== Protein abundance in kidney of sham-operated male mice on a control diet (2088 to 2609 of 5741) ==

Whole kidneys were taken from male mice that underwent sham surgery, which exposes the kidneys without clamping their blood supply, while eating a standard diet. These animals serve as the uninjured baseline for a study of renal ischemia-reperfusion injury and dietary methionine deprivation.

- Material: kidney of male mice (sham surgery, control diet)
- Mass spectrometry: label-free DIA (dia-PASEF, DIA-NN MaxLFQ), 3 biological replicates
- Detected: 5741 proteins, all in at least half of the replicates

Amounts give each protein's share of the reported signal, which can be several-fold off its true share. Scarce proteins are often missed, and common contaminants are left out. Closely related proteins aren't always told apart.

Rank	Gene name	Abundance (ppm)
2088	Dars2	73
2089	Supv3l1	73
2090	Thoc6	72
2091	Gimap4	72
2092	Klhdc7a	72
2093	Nt5c2	72
2094	Mfn1	72
2095	Sco2	72
2096	Dcaf11	72
2097	Gak	72
2098	Zbtb8os	72
2099	Vtn	72
2100	Trmt10c	72
2101	Nt5e	72
2102	Podxl	72
2103	Mgst1	72
2104	Ube3a	72
2105	Plaa	72
2106	Hnrnpa1	72
2107	Ganc	72
2108	Prkar1a	72
2109	Dpp3	72
2110	Eif3j1/Eif3j2	71
2111	Dhrs3	71
2112	Csnk1a1	71
2113	Akr1c13	71
2114	Ptpn23	71
2115	Slc29a1	71
2116	Tacstd2	71
2117	Slc5a6	71
2118	Atp1b3	71
2119	Kif1c	71
2120	Mecp2	71
2121	Gmpr2	71
2122	Sepsecs	71
2123	Mindy1	71
2124	Atp7a	71
2125	Rab3ip	71
2126	Sccpdh	71
2127	Brox	71
2128	Gfm2	71
2129	Naga	71
2130	Ap1s1	70
2131	Snx27	70
2132	Ptpn1	70
2133	Lars1	70
2134	Cp	70
2135	Man2c1	70
2136	Slc6a6	70
2137	Ehd2	70
2138	Pkp4	70
2139	Rab17	70
2140	Armc1	70
2141	Serpina3n	70
2142	Enpp3	70
2143	Gda	70
2144	UPF0598	70
2145	Acot11	70
2146	Ank2	70
2147	Ccs	70
2148	Atxn2	70
2149	Dag1	70
2150	Mybbp1a	70
2151	Rpl29	69
2152	Mtnd4	69
2153	Hspa12b	69
2154	Scfd1	69
2155	Timm8a1	69
2156	Gm4952	69
2157	Map2k4	69
2158	Ppp1r12a	69
2159	Stard5	69
2160	Eif5b	69
2161	Dnajc19	69
2162	Nisch	69
2163	Csnk1g3	69
2164	Smarca5	69
2165	Mipep	69
2166	Tmem214	69
2167	Bzw1	69
2168	Tnfaip8	69
2169	Man2b1	69
2170	Pspc1	69
2171	Polr2b	69
2172	Hltf	69
2173	Cyba	69
2174	Chordc1	69
2175	Nudt2	69
2176	Eps15	68
2177	Atp6v1g3	68
2178	Mrpl4	68
2179	Ccdc127	68
2180	FRRS1	68
2181	Fhod1	68
2182	Cfb	68
2183	Pygm	68
2184	Cdc5l	68
2185	Prkcd	68
2186	Ahcyl2	68
2187	Spryd7	68
2188	Myo19	68
2189	Ptprk	68
2190	Tsnax	68
2191	Prep	68
2192	Heatr5b	68
2193	Rmnd1	68
2194	Sptlc1	68
2195	Aif1l	68
2196	Ighm	68
2197	Fuca1	68
2198	Wwp1	68
2199	Mrps30	68
2200	Ccdc90b	68
2201	Abcb6	68
2202	Hrg	67
2203	Rangap1	67
2204	Rpl13a	67
2205	Serpinb1a	67
2206	Derl2	67
2207	Flot2	67
2208	Nploc4	67
2209	Exoc8	67
2210	Man2a1	67
2211	Atp13a1	67
2212	Triobp	67
2213	Plscr2	67
2214	Kcnj10	67
2215	Wdr48	67
2216	Isg15	67
2217	Cul5	67
2218	Lancl1	67
2219	Actl6a	67
2220	Arpin	67
2221	Dazap1	67
2222	Farp2	67
2223	Dnajb12	67
2224	Nsdhl	67
2225	Nt5c3a	67
2226	Ubtf	67
2227	Bcat1	67
2228	Lnpep	67
2229	Flad1	67
2230	Ttc1	67
2231	Sec23ip	67
2232	Sfn	67
2233	Eefsec	67
2234	Mtap	67
2235	Ogt	67
2236	Map4	66
2237	Dnajc8	66
2238	Gps1	66
2239	Gorasp2	66
2240	Rad23a	66
2241	Tvp23b	66
2242	Dmd	66
2243	Tnks1bp1	66
2244	Smarca4	66
2245	Wls	66
2246	Dcun1d1	66
2247	Yars2	66
2248	Skic8	66
2249	Nrdc	66
2250	Tnpo1	66
2251	Psen2	66
2252	Prmt1	66
2253	Slc6a18	66
2254	Adam17	66
2255	Slc25a20	66
2256	Serhl	66
2257	Ppp6r3	66
2258	Ate1	66
2259	Sars2	66
2260	Slc44a1	65
2261	Psme3	65
2262	Snrpf	65
2263	Itprid2	65
2264	Fhl3	65
2265	Atp2b4	65
2266	Pigk	65
2267	Fn3k	65
2268	Hdac2	65
2269	Ndrg2	65
2270	Tmem43	65
2271	Nudcd2	65
2272	Hnf1b	65
2273	Pde8a	65
2274	Anxa1	65
2275	Magt1	65
2276	Cd82	64
2277	Usp47	64
2278	Ptpra	64
2279	Cul3	64
2280	Rbm14	64
2281	Tspan8	64
2282	Pde4c	64
2283	Rgn	64
2284	Apex1	64
2285	Tmem9b	64
2286	Isca2	64
2287	Ptdss2	64
2288	Pi4ka	64
2289	Zyx	64
2290	Pcyt1a	64
2291	Epn1	64
2292	Arfgap1	64
2293	Spcs3	64
2294	Niban2	64
2295	F2	64
2296	Osbpl3	64
2297	Hccs	64
2298	Septin2	64
2299	Nagk	64
2300	Slc25a25	64
2301	Pdlim5	64
2302	Ppat	64
2303	Znf207	64
2304	Pex11b	64
2305	Sf3a1	64
2306	Abcf1	63
2307	Stmn1	63
2308	Stard7	63
2309	Arhgap17	63
2310	Fdxr	63
2311	Galnt1	63
2312	Vps13c	63
2313	U2surp	63
2314	Fus	63
2315	Cbx1	63
2316	Cog2	63
2317	Cyb5r1	63
2318	Sf3b1	63
2319	Nup98	63
2320	Aoc3	63
2321	Mrps7	63
2322	Ptprf	63
2323	Prpf40a	63
2324	Lonp2	63
2325	Huwe1	62
2326	Sh3bgrl2	62
2327	Kdm1a	62
2328	Bola1	62
2329	Clip1	62
2330	Ca12	62
2331	Rab11fip5	62
2332	Manba	62
2333	Cops7a	62
2334	Krt20	62
2335	Tor1aip1	62
2336	Ergic1	62
2337	Clrn3	62
2338	Stat5b	62
2339	Nars2	62
2340	Vnn1	62
2341	Araf	62
2342	Vta1	62
2343	Supt16h	62
2344	Scamp3	62
2345	Washc4	62
2346	Psmd4	62
2347	Ckb	62
2348	Tsfm	62
2349	Ppp1r12c	62
2350	Mbnl2	62
2351	Itih1	62
2352	Prkacb	62
2353	Gmppa	62
2354	Mprip	61
2355	Ublcp1	61
2356	Atxn2l	61
2357	Acsl5	61
2358	Usp10	61
2359	Dpysl3	61
2360	Cwh43	61
2361	Pcyt2	61
2362	Pex11g	61
2363	Fuom	61
2364	Aak1	61
2365	Crip1	61
2366	Zfpl1	61
2367	Serbp1	61
2368	Sh3glb1	61
2369	Cpd	61
2370	Spag9	61
2371	Hmgcs2	61
2372	Slc25a40	61
2373	Phf5a	61
2374	Sec61b	61
2375	Hip1r	61
2376	Qki	60
2377	Usp24	60
2378	Nr2f2	60
2379	Ddx46	60
2380	Limd1	60
2381	Rabif	60
2382	Agpat5	60
2383	Fcsk	60
2384	Stx6	60
2385	Asb9	60
2386	Gnpnat1	60
2387	Ddx39a	60
2388	P4ha1	60
2389	Pisd	60
2390	Sec22b	60
2391	Mrpl48	60
2392	Hnrnpul1	60
2393	Smu1	60
2394	Slc16a7	59
2395	Sel1l	59
2396	Polr2a	59
2397	Protein	59
2398	Crkl	59
2399	Ralbp1	59
2400	Cyp27a1	59
2401	Uqcc2	59
2402	Mgat2	59
2403	Mrpl45	59
2404	Lzic	59
2405	Erap1	59
2406	Snx7	59
2407	Scly	59
2408	Arl6	59
2409	Plin3	59
2410	Tra2a	58
2411	Rdh14	58
2412	Echdc3	58
2413	Esyt1	58
2414	Lrp1	58
2415	Pld3	58
2416	Dpys	58
2417	Mrpl23	58
2418	Cmc2	58
2419	Ddx19a	58
2420	Pecam1	58
2421	Alcam	58
2422	Uncharacterized	58
2423	Sfrp1	58
2424	Tbc1d17	58
2425	Tmem201	58
2426	Atpaf2	58
2427	Mrpl38	58
2428	Wdr37	58
2429	Lgals9	58
2430	Mrpl18	58
2431	Cryzl1	58
2432	Sf3a2	58
2433	Pex1	58
2434	Ubl4a	58
2435	Pde12	58
2436	Ado	58
2437	Naa50	57
2438	Thbs1	57
2439	Fabp1	57
2440	Surf1	57
2441	Arfgef2	57
2442	Mapre2	57
2443	Cd93	57
2444	Snrnp40	57
2445	Smim8	57
2446	Rai14	57
2447	Bri3bp	57
2448	Snrpa1	57
2449	Top1	57
2450	Fcho2	57
2451	Kl	57
2452	Tfrc	57
2453	Pnn	56
2454	Vps26b	56
2455	Epb41l2	56
2456	Slc2a5	56
2457	Mrpl43	56
2458	Vps52	56
2459	Usp7	56
2460	Fhit	56
2461	Cdk5	56
2462	Myo5b	56
2463	Ncstn	56
2464	Prmt5	56
2465	Tars2	56
2466	Itpa	56
2467	Crym	56
2468	Rigi	56
2469	Acsf2	56
2470	Ghdc	56
2471	Adgrg1	56
2472	Plau	56
2473	Mrps14	56
2474	Itm2b	56
2475	Exoc7	56
2476	Git1	55
2477	Zmpste24	55
2478	Eps8	55
2479	Arl2	55
2480	Oxnad1	55
2481	Ei24	55
2482	Ptk7	55
2483	Prorsd1	55
2484	Mpp7	55
2485	Lmcd1	55
2486	Ago2	55
2487	Cgn	55
2488	S100a6	55
2489	Sun2	55
2490	Stx4	55
2491	Srp9	55
2492	Acbd3	55
2493	Dctn5	55
2494	Srpk1	55
2495	Cdh5	55
2496	Nudt3	55
2497	Rfc3	55
2498	Prpf18	55
2499	Mtor	55
2500	Nudt21	55
2501	Cst3	55
2502	Lsm14a	55
2503	Acp2	55
2504	Ace2	55
2505	Mtres1	55
2506	Dctn4	54
2507	Ssrp1	54
2508	Seh1l	54
2509	Dera	54
2510	Slc19a1	54
2511	Miga2	54
2512	Gga1	54
2513	Mrpl13	54
2514	Srsf5	54
2515	Xpnpep3	54
2516	Mgll	54
2517	Plxdc2	54
2518	Rps29	54
2519	Abcc4	54
2520	Appl1	54
2521	Trmu	54
2522	Vps35l	54
2523	Rab4b	54
2524	Trip6	54
2525	Snx18	54
2526	Rasip1	54
2527	Prpf38a	54
2528	Drg2	54
2529	Ccdc47	54
2530	Mrpl41	54
2531	Nans	54
2532	Pfdn2	54
2533	Synj2bp	54
2534	Rnf114	53
2535	Rae1	53
2536	Cox19	53
2537	Tmigd1	53
2538	H2-Ab1	53
2539	Acsl4	53
2540	Kank2	53
2541	Phldb2	53
2542	Mycbp	53
2543	Hook1	53
2544	Hcls1	53
2545	Rsl1d1	53
2546	Tmx3	53
2547	Aldh1a7	53
2548	Gosr1	53
2549	Xrcc5	53
2550	Inhca	53
2551	Exoc2	53
2552	Ppp2r5e	53
2553	Nubp1	53
2554	Cbx3	53
2555	Tmem65	53
2556	Mtdh	53
2557	Synpo	53
2558	Ccdc22	53
2559	Nlrx1	53
2560	Rbm4/Rbm4b	53
2561	Cul1	53
2562	Numb	52
2563	Snx8	52
2564	Bspry	52
2565	Itih4	52
2566	Cmas	52
2567	Dnajb6	52
2568	Dmxl1	52
2569	Ifi35	52
2570	Eif2b1	52
2571	Mrps18b	52
2572	Nif3l1	52
2573	Pck2	52
2574	Mfge8	52
2575	Ccdc93	52
2576	Tulp3	52
2577	Pcmtd1	52
2578	Itgb6	52
2579	Rprd1b	52
2580	Slc44a2	52
2581	Rabl6	52
2582	Hax1	52
2583	Tmbim6	52
2584	Hp	52
2585	Ppm1h	52
2586	Coq3	52
2587	Fdx2	52
2588	Gnpat	52
2589	Rpl34	52
2590	Rab27a	52
2591	Pgrmc2	52
2592	Stard10	52
2593	Fars2	52
2594	Arfgap2	51
2595	Mrpl42	51
2596	Cldn10	51
2597	Mrpl16	51
2598	C8a	51
2599	Csnk2b	51
2600	F11r	51
2601	Washc5	51
2602	Arhgef16	51
2603	Adi1	51
2604	Tram1	51
2605	Efr3a	51
2606	Samhd1	51
2607	Gnai3	51
2608	Nhlrc2	51
2609	Tmem72	51